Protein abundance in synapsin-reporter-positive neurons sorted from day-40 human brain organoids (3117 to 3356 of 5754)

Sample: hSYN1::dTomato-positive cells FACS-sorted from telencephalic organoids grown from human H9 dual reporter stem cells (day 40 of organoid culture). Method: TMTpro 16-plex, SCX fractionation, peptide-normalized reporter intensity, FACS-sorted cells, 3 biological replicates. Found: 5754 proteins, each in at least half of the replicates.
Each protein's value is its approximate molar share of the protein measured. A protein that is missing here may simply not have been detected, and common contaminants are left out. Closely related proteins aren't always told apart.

| rank | gene name | protein id | protein | share (ppm) |
| --- | --- | --- | --- | --- |
| 3117 | TRAPPC5 | Q8IUR0 | Trafficking protein particle complex subunit 5 | 60 |
| 3118 | GLTP | Q9NZD2 | Glycolipid transfer protein | 60 |
| 3119 | MSH3 | P20585 | DNA mismatch repair protein Msh3 | 60 |
| 3120 | DHFR | P00374 | Dihydrofolate reductase | 60 |
| 3121 | AARS2 | Q5JTZ9 | Alanine--tRNA ligase, mitochondrial | 60 |
| 3122 | MRPL3 | P09001 | Large ribosomal subunit protein uL3m | 60 |
| 3123 | CEP97 | Q8IW35 | Centrosomal protein of 97 kDa | 60 |
| 3124 | SYNRG | Q9UMZ2 | Synergin gamma | 60 |
| 3125 | STAM2 | O75886 | Signal transducing adapter molecule 2 | 60 |
| 3126 | CNOT10 | Q9H9A5 | CCR4-NOT transcription complex subunit 10 | 60 |
| 3127 | PDLIM3 | Q53GG5 | PDZ and LIM domain protein 3 | 60 |
| 3128 | UTP6 | Q9NYH9 | U3 small nucleolar RNA-associated protein 6 homolog | 59 |
| 3129 | PUM3 | Q15397 | Pumilio homolog 3 | 59 |
| 3130 | C3orf38 | Q5JPI3 | Uncharacterized protein C3orf38 | 59 |
| 3131 | RBBP6 | Q7Z6E9 | E3 ubiquitin-protein ligase RBBP6 | 59 |
| 3132 | CLASRP | Q8N2M8 | CLK4-associating serine/arginine rich protein | 59 |
| 3133 | CETN3 | O15182 | Centrin-3 | 59 |
| 3134 | KIDINS220 | Q9ULH0 | Kinase D-interacting substrate of 220 kDa | 59 |
| 3135 | GEMIN5 | Q8TEQ6 | Gem-associated protein 5 | 59 |
| 3136 | FBXO22 | Q8NEZ5 | F-box only protein 22 | 59 |
| 3137 | MEAK7 | Q6P9B6 | MTOR-associated protein MEAK7 | 59 |
| 3138 | SALL2 | Q9Y467 | Sal-like protein 2 | 59 |
| 3139 | MRPS2 | Q9Y399 | Small ribosomal subunit protein uS2m | 59 |
| 3140 | NHERF1 | O14745 | Na(+)/H(+) exchange regulatory cofactor NHE-RF1 | 59 |
| 3141 | ZBTB14 | O43829 | Zinc finger and BTB domain-containing protein 14 | 59 |
| 3142 | PHF21B | Q96EK2 | PHD finger protein 21B | 59 |
| 3143 | METTL16 | Q86W50 | RNA N(6)-adenosine-methyltransferase METTL16 | 59 |
| 3144 | BRCC3 | P46736 | Lys-63-specific deubiquitinase BRCC36 | 59 |
| 3145 | MLH1 | P40692 | DNA mismatch repair protein Mlh1 | 59 |
| 3146 | GALC | P54803 | Galactocerebrosidase | 59 |
| 3147 | MPHOSPH6 | Q99547 | M-phase phosphoprotein 6 | 59 |
| 3148 | SYNJ1 | O43426 | Synaptojanin-1 | 59 |
| 3149 | MAPK8IP3 | Q9UPT6 | C-Jun-amino-terminal kinase-interacting protein 3 | 59 |
| 3150 | HSDL2 | Q6YN16 | Hydroxysteroid dehydrogenase-like protein 2 | 59 |
| 3151 | CTNNA1 | P35221 | Catenin alpha-1 | 58 |
| 3152 | RSU1 | Q15404 | Ras suppressor protein 1 | 58 |
| 3153 | SORBS2 | O94875 | Sorbin and SH3 domain-containing protein 2 | 58 |
| 3154 | BCCIP | Q9P287 | BRCA2 and CDKN1A-interacting protein | 58 |
| 3155 | GEMIN8 | Q9NWZ8 | Gem-associated protein 8 | 58 |
| 3156 | ABRAXAS1 | Q6UWZ7 | BRCA1-A complex subunit Abraxas 1 | 58 |
| 3157 | DDX47 | Q9H0S4 | Probable ATP-dependent RNA helicase DDX47 | 58 |
| 3158 | HS2ST1 | Q7LGA3 | Heparan sulfate 2-O-sulfotransferase 1 | 58 |
| 3159 | SARS2 | Q9NP81 | Serine--tRNA ligase, mitochondrial | 58 |
| 3160 | C19orf47 | Q8N9M1 | Uncharacterized protein C19orf47 | 58 |
| 3161 | GOLGA3 | Q08378 | Golgin subfamily A member 3 | 58 |
| 3162 | SUMF2 | Q8NBJ7 | Inactive C-alpha-formylglycine-generating enzyme 2 | 58 |
| 3163 | KDM4B | O94953 | Lysine-specific demethylase 4B | 58 |
| 3164 | JMJD6 | Q6NYC1 | Bifunctional arginine demethylase and lysyl-hydroxylase JMJD6 | 58 |
| 3165 | CMTR1 | Q8N1G2 | Cap-specific mRNA (nucleoside-2'-O-)-methyltransferase 1 | 58 |
| 3166 | ALDH16A1 | Q8IZ83 | Aldehyde dehydrogenase family 16 member A1 | 58 |
| 3167 | PCBP3 | P57721 | Poly(rC)-binding protein 3 | 58 |
| 3168 | KIF1A | Q12756 | Kinesin-like protein KIF1A | 58 |
| 3169 | MYO1B | O43795 | Unconventional myosin-Ib | 58 |
| 3170 | NRAS | P01111 | GTPase NRas | 58 |
| 3171 | PARN | O95453 | Poly(A)-specific ribonuclease PARN | 58 |
| 3172 | SDF4 | Q9BRK5 | 45 kDa calcium-binding protein | 58 |
| 3173 | SFSWAP | Q12872 | Splicing factor, suppressor of white-apricot homolog | 58 |
| 3174 | GATAD2A | Q86YP4 | Transcriptional repressor p66-alpha | 58 |
| 3175 | MAPK7 | Q13164 | Mitogen-activated protein kinase 7 | 58 |
| 3176 | CNOT2 | Q9NZN8 | CCR4-NOT transcription complex subunit 2 | 58 |
| 3177 | KDM5C | P41229 | Lysine-specific demethylase 5C | 58 |
| 3178 | PJA1 | Q8NG27 | E3 ubiquitin-protein ligase Praja-1 | 58 |
| 3179 | PATZ1 | Q9HBE1 | POZ-, AT hook-, and zinc finger-containing protein 1 | 58 |
| 3180 | CD81 | P60033 | CD81 antigen | 58 |
| 3181 | DOCK7 | Q96N67 | Dedicator of cytokinesis protein 7 | 58 |
| 3182 | RFC3 | P40938 | Replication factor C subunit 3 | 58 |
| 3183 | SRA1 | Q9HD15 | Steroid receptor RNA activator 1 | 58 |
| 3184 | ZNF768 | Q9H5H4 | Zinc finger protein 768 | 58 |
| 3185 | INTS3 | Q68E01 | Integrator complex subunit 3 | 58 |
| 3186 | REPS1 | Q96D71 | RalBP1-associated Eps domain-containing protein 1 | 57 |
| 3187 | BPTF | Q12830 | Nucleosome-remodeling factor subunit BPTF | 57 |
| 3188 | GTF3C3 | Q9Y5Q9 | General transcription factor 3C polypeptide 3 | 57 |
| 3189 | FARP1 | Q9Y4F1 | FERM, ARHGEF and pleckstrin domain-containing protein 1 | 57 |
| 3190 | SLC25A53 | Q5H9E4 | Solute carrier family 25 member 53 | 57 |
| 3191 | TSPAN6 | O43657 | Tetraspanin-6 | 57 |
| 3192 | CLK1 | P49759 | Dual specificity protein kinase CLK1 | 57 |
| 3193 | RSL24D1 | Q9UHA3 | Probable ribosome biogenesis protein RLP24 | 57 |
| 3194 | SOX11 | P35716 | Transcription factor SOX-11 | 57 |
| 3195 | MORC3 | Q14149 | MORC family CW-type zinc finger protein 3 | 57 |
| 3196 | FCF1 | Q9Y324 | rRNA-processing protein FCF1 homolog | 57 |
| 3197 | SPATA33 | Q96N06 | Spermatogenesis-associated protein 33 | 57 |
| 3198 | CNOT7 | Q9UIV1 | CCR4-NOT transcription complex subunit 7 | 57 |
| 3199 | EMC1 | Q8N766 | ER membrane protein complex subunit 1 | 57 |
| 3200 | ZRSR2 | Q15696 | U2 small nuclear ribonucleoprotein auxiliary factor 35 kDa subunit-related protein 2 | 57 |
| 3201 | NTHL1 | P78549 | Endonuclease III-like protein 1 | 57 |
| 3202 | TUBB6 | Q9BUF5 | Tubulin beta-6 chain | 57 |
| 3203 | VMA12 | Q8N511 | Vacuolar ATPase assembly protein VMA12 | 57 |
| 3204 | FLNB | O75369 | Filamin-B | 57 |
| 3205 | TRIO | O75962 | Triple functional domain protein | 57 |
| 3206 | AGL | P35573 | Glycogen debranching enzyme | 57 |
| 3207 | ZNF532 | Q9HCE3 | Zinc finger protein 532 | 57 |
| 3208 | PDE1A | P54750 | Dual specificity calcium/calmodulin-dependent 3',5'-cyclic nucleotide phosphodiesterase 1A | 57 |
| 3209 | FKBP7 | Q9Y680 | Peptidyl-prolyl cis-trans isomerase FKBP7 | 57 |
| 3210 | AHCTF1 | Q8WYP5 | Protein ELYS | 57 |
| 3211 | IP6K1 | Q92551 | Inositol hexakisphosphate kinase 1 | 57 |
| 3212 | NMNAT1 | Q9HAN9 | Nicotinamide/nicotinic acid mononucleotide adenylyltransferase 1 | 57 |
| 3213 | FDXR | P22570 | NADPH:adrenodoxin oxidoreductase, mitochondrial | 57 |
| 3214 | AGPAT3 | Q9NRZ7 | 1-acyl-sn-glycerol-3-phosphate acyltransferase gamma | 57 |
| 3215 | NDUFAF3 | Q9BU61 | NADH dehydrogenase [ubiquinone] 1 alpha subcomplex assembly factor 3 | 57 |
| 3216 | RABL6 | Q3YEC7 | Rab-like protein 6 | 57 |
| 3217 | PTGR2 | Q8N8N7 | Prostaglandin reductase 2 | 57 |
| 3218 | DIRAS1 | O95057 | GTP-binding protein Di-Ras1 | 57 |
| 3219 | SLC25A29 | Q8N8R3 | Mitochondrial basic amino acids transporter | 56 |
| 3220 | ASF1A | Q9Y294 | Histone chaperone ASF1A | 56 |
| 3221 | RXRB | P28702 | Retinoic acid receptor RXR-beta | 56 |
| 3222 | SEC24B | O95487 | Protein transport protein Sec24B | 56 |
| 3223 | NOC4L | Q9BVI4 | Nucleolar complex protein 4 homolog | 56 |
| 3224 | FNDC3A | Q9Y2H6 | Fibronectin type-III domain-containing protein 3A | 56 |
| 3225 | TGFBRAP1 | Q8WUH2 | Transforming growth factor-beta receptor-associated protein 1 | 56 |
| 3226 | CBR4 | Q8N4T8 | 3-oxoacyl-[acyl-carrier-protein] reductase | 56 |
| 3227 | CBL | P22681 | E3 ubiquitin-protein ligase CBL | 56 |
| 3228 | GDAP2 | Q9NXN4 | Ganglioside-induced differentiation-associated protein 2 | 56 |
| 3229 | TBC1D15 | Q8TC07 | TBC1 domain family member 15 | 56 |
| 3230 | IMP4 | Q96G21 | U3 small nucleolar ribonucleoprotein protein IMP4 | 56 |
| 3231 | PRKX | P51817 | cAMP-dependent protein kinase catalytic subunit PRKX | 56 |
| 3232 | PAAF1 | Q9BRP4 | Proteasomal ATPase-associated factor 1 | 56 |
| 3233 | FGF13 | Q92913 | Fibroblast growth factor 13 | 56 |
| 3234 | CHD1L | Q86WJ1 | Chromodomain-helicase-DNA-binding protein 1-like | 56 |
| 3235 | NSD3 | Q9BZ95 | Histone-lysine N-methyltransferase NSD3 | 56 |
| 3236 | WIZ | O95785 | Protein Wiz | 56 |
| 3237 | HLA-A | P04439 | HLA class I histocompatibility antigen, A alpha chain | 56 |
| 3238 | XXYLT1 | Q8NBI6 | Xyloside xylosyltransferase 1 | 56 |
| 3239 | BRSK2 | Q8IWQ3 | Serine/threonine-protein kinase BRSK2 | 56 |
| 3240 | TOR1A | O14656 | Torsin-1A | 56 |
| 3241 | EIF4G3 | O43432 | Eukaryotic translation initiation factor 4 gamma 3 | 56 |
| 3242 | FMNL2 | Q96PY5 | Formin-like protein 2 | 56 |
| 3243 | PLEC | Q15149 | Plectin | 56 |
| 3244 | QTRT1 | Q9BXR0 | Queuine tRNA-ribosyltransferase catalytic subunit 1 | 55 |
| 3245 | AGPAT5 | Q9NUQ2 | 1-acyl-sn-glycerol-3-phosphate acyltransferase epsilon | 55 |
| 3246 | FERMT2 | Q96AC1 | Fermitin family homolog 2 | 55 |
| 3247 | ERI1 | Q8IV48 | 3'-5' exoribonuclease 1 | 55 |
| 3248 | ERAP1 | Q9NZ08 | Endoplasmic reticulum aminopeptidase 1 | 55 |
| 3249 | RNGTT | O60942 | mRNA-capping enzyme | 55 |
| 3250 | TMEM120A | Q9BXJ8 | Transmembrane protein 120A | 55 |
| 3251 | MACROD2 | A1Z1Q3 | ADP-ribose glycohydrolase MACROD2 | 55 |
| 3252 | POLD2 | P49005 | DNA polymerase delta subunit 2 | 55 |
| 3253 | CYFIP2 | Q96F07 | Cytoplasmic FMR1-interacting protein 2 | 55 |
| 3254 | SOX4 | Q06945 | Transcription factor SOX-4 | 55 |
| 3255 | NAA40 | Q86UY6 | N-alpha-acetyltransferase 40 | 55 |
| 3256 | FGF2 | P09038 | Fibroblast growth factor 2 | 55 |
| 3257 | SETDB1 | Q15047 | Histone-lysine N-methyltransferase SETDB1 | 55 |
| 3258 | NSMCE3 | Q96MG7 | Non-structural maintenance of chromosomes element 3 homolog | 55 |
| 3259 | RRP15 | Q9Y3B9 | RRP15-like protein | 55 |
| 3260 | PUM2 | Q8TB72 | Pumilio homolog 2 | 55 |
| 3261 | MSANTD2 | Q6P1R3 | Myb/SANT-like DNA-binding domain-containing protein 2 | 55 |
| 3262 | SLC27A4 | Q6P1M0 | Long-chain fatty acid transport protein 4 | 55 |
| 3263 | MRPL16 | Q9NX20 | Large ribosomal subunit protein uL16m | 55 |
| 3264 | EVI5L | Q96CN4 | EVI5-like protein | 55 |
| 3265 | FHL3 | Q13643 | Four and a half LIM domains protein 3 | 55 |
| 3266 | NOP16 | Q9Y3C1 | Nucleolar protein 16 | 55 |
| 3267 | USE1 | Q9NZ43 | Vesicle transport protein USE1 | 55 |
| 3268 | MED17 | Q9NVC6 | Mediator of RNA polymerase II transcription subunit 17 | 55 |
| 3269 | ABR | Q12979 | Active breakpoint cluster region-related protein | 54 |
| 3270 | EXOG | Q9Y2C4 | Nuclease EXOG, mitochondrial | 54 |
| 3271 | GPAA1 | O43292 | GPI-anchor transamidase component GPAA1 | 54 |
| 3272 | MIS12 | Q9H081 | Protein MIS12 homolog | 54 |
| 3273 | STRN4 | Q9NRL3 | Striatin-4 | 54 |
| 3274 | GADD45GIP1 | Q8TAE8 | Large ribosomal subunit protein mL64 | 54 |
| 3275 | NUDCD1 | Q96RS6 | NudC domain-containing protein 1 | 54 |
| 3276 | SLX9 | Q9NSI2 | Ribosome biogenesis protein SLX9 homolog | 54 |
| 3277 | MCMBP | Q9BTE3 | Mini-chromosome maintenance complex-binding protein | 54 |
| 3278 | MICAL1 | Q8TDZ2 | [F-actin]-monooxygenase MICAL1 | 54 |
| 3279 | UPF2 | Q9HAU5 | Regulator of nonsense transcripts 2 | 54 |
| 3280 | TTYH3 | Q9C0H2 | Protein tweety homolog 3 | 54 |
| 3281 | MTRES1 | Q9P0P8 | Mitochondrial transcription rescue factor 1 | 54 |
| 3282 | NUDT15 | Q9NV35 | Nucleotide triphosphate diphosphatase NUDT15 | 54 |
| 3283 | LIG1 | P18858 | DNA ligase 1 | 54 |
| 3284 | MTIF3 | Q9H2K0 | Translation initiation factor IF-3, mitochondrial | 54 |
| 3285 | TOR1AIP2 | Q8NFQ8 | Torsin-1A-interacting protein 2 | 54 |
| 3286 | KIF5A | Q12840 | Kinesin heavy chain isoform 5A | 54 |
| 3287 | RCOR1 | Q9UKL0 | REST corepressor 1 | 54 |
| 3288 | SPEN | Q96T58 | Msx2-interacting protein | 54 |
| 3289 | INPP5F | Q9Y2H2 | Phosphatidylinositide phosphatase SAC2 | 54 |
| 3290 | STAMBP | O95630 | STAM-binding protein | 54 |
| 3291 | ZKSCAN1 | P17029 | Zinc finger protein with KRAB and SCAN domains 1 | 54 |
| 3292 | GNB4 | Q9HAV0 | Guanine nucleotide-binding protein subunit beta-4 | 54 |
| 3293 | GNG10 | P50151 | Guanine nucleotide-binding protein G(I)/G(S)/G(O) subunit gamma-10 | 54 |
| 3294 | ATL2 | Q8NHH9 | Atlastin-2 | 54 |
| 3295 | NOP9 | Q86U38 | Nucleolar protein 9 | 54 |
| 3296 | ADD3 | Q9UEY8 | Gamma-adducin | 54 |
| 3297 | BYSL | Q13895 | Bystin | 54 |
| 3298 | ABHD11 | Q8NFV4 | sn-1-specific diacylglycerol lipase ABHD11 | 54 |
| 3299 | NUP188 | Q5SRE5 | Nucleoporin NUP188 | 53 |
| 3300 | IGFBP5 | P24593 | Insulin-like growth factor-binding protein 5 | 53 |
| 3301 | SKIC3 | Q6PGP7 | Superkiller complex protein 3 | 53 |
| 3302 | RCAN1 | P53805 | Calcipressin-1 | 53 |
| 3303 | ISCU | Q9H1K1 | Iron-sulfur cluster assembly enzyme ISCU | 53 |
| 3304 | AAAS | Q9NRG9 | Aladin | 53 |
| 3305 | SFT2D3 | Q587I9 | Vesicle transport protein SFT2C | 53 |
| 3306 | LSG1 | Q9H089 | Large subunit GTPase 1 homolog | 53 |
| 3307 | UTP18 | Q9Y5J1 | U3 small nucleolar RNA-associated protein 18 homolog | 53 |
| 3308 | PTP4A2 | Q12974 | Protein tyrosine phosphatase type IVA 2 | 53 |
| 3309 | DLG4 | P78352 | Disks large homolog 4 | 53 |
| 3310 | MAP2K2 | P36507 | Dual specificity mitogen-activated protein kinase kinase 2 | 53 |
| 3311 | NMT2 | O60551 | Glycylpeptide N-tetradecanoyltransferase 2 | 53 |
| 3312 | HID1 | Q8IV36 | Protein HID1 | 53 |
| 3313 | PIP5K1C | O60331 | Phosphatidylinositol 4-phosphate 5-kinase type-1 gamma | 53 |
| 3314 | IKBKG | Q9Y6K9 | NF-kappa-B essential modulator | 53 |
| 3315 | NEUROD2 | Q15784 | Neurogenic differentiation factor 2 | 53 |
| 3316 | DLG3 | Q92796 | Disks large homolog 3 | 53 |
| 3317 | ACTN1 | P12814 | Alpha-actinin-1 | 53 |
| 3318 | NFXL1 | Q6ZNB6 | NF-X1-type zinc finger protein NFXL1 | 53 |
| 3319 | MRPS14 | O60783 | Small ribosomal subunit protein uS14m | 53 |
| 3320 | BCR | P11274 | Breakpoint cluster region protein | 53 |
| 3321 | SNUPN | O95149 | Snurportin-1 | 53 |
| 3322 | MED4 | Q9NPJ6 | Mediator of RNA polymerase II transcription subunit 4 | 53 |
| 3323 | SPC25 | Q9HBM1 | Kinetochore protein Spc25 | 53 |
| 3324 | WIPI2 | Q9Y4P8 | WD repeat domain phosphoinositide-interacting protein 2 | 53 |
| 3325 | GRPEL2 | Q8TAA5 | GrpE protein homolog 2, mitochondrial | 53 |
| 3326 | VHL | P40337 | von Hippel-Lindau disease tumor suppressor | 53 |
| 3327 | FLAD1 | Q8NFF5 | FAD synthase | 53 |
| 3328 | SGSH | P51688 | N-sulphoglucosamine sulphohydrolase | 53 |
| 3329 | CHRDL1 | Q9BU40 | Chordin-like protein 1 | 53 |
| 3330 | AP4S1 | Q9Y587 | AP-4 complex subunit sigma-1 | 52 |
| 3331 | MLLT3 | P42568 | Protein AF-9 | 52 |
| 3332 | C19orf25 | Q9UFG5 | UPF0449 protein C19orf25 | 52 |
| 3333 | TAF6 | P49848 | Transcription initiation factor TFIID subunit 6 | 52 |
| 3334 | CAMK1 | Q14012 | Calcium/calmodulin-dependent protein kinase type 1 | 52 |
| 3335 | FAM120A | Q9NZB2 | Constitutive coactivator of PPAR-gamma-like protein 1 | 52 |
| 3336 | GOLIM4 | O00461 | Golgi integral membrane protein 4 | 52 |
| 3337 | PWWP3A | Q2TAK8 | PWWP domain-containing DNA repair factor 3A | 52 |
| 3338 | MAD2L1 | Q13257 | Mitotic spindle assembly checkpoint protein MAD2A | 52 |
| 3339 | SP1 | P08047 | Transcription factor Sp1 | 52 |
| 3340 | POLD1 | P28340 | DNA polymerase delta catalytic subunit | 52 |
| 3341 | PAXBP1 | Q9Y5B6 | PAX3- and PAX7-binding protein 1 | 52 |
| 3342 | ADISSP | Q9GZN8 | Adipose-secreted signaling protein | 52 |
| 3343 | BSCL2 | Q96G97 | Seipin | 52 |
| 3344 | GDE1 | Q9NZC3 | Glycerophosphodiester phosphodiesterase 1 | 52 |
| 3345 | SIRT3 | Q9NTG7 | NAD-dependent protein deacetylase sirtuin-3, mitochondrial | 52 |
| 3346 | TLE3 | Q04726 | Transducin-like enhancer protein 3 | 52 |
| 3347 | CYBC1 | Q9BQA9 | Cytochrome b-245 chaperone 1 | 52 |
| 3348 | PDLIM4 | P50479 | PDZ and LIM domain protein 4 | 52 |
| 3349 | PRRC2A | P48634 | Protein PRRC2A | 52 |
| 3350 | NCSTN | Q92542 | Nicastrin | 52 |
| 3351 | ALDH1A1 | P00352 | Aldehyde dehydrogenase 1A1 | 52 |
| 3352 | ERCC2 | P18074 | General transcription and DNA repair factor IIH helicase subunit XPD | 52 |
| 3353 | SCAI | Q8N9R8 | Protein SCAI | 52 |
| 3354 | MRPL45 | Q9BRJ2 | Large ribosomal subunit protein mL45 | 52 |
| 3355 | BABAM1 | Q9NWV8 | BRISC and BRCA1-A complex member 1 | 52 |
| 3356 | PNPLA8 | Q9NP80 | Calcium-independent phospholipase A2-gamma | 52 |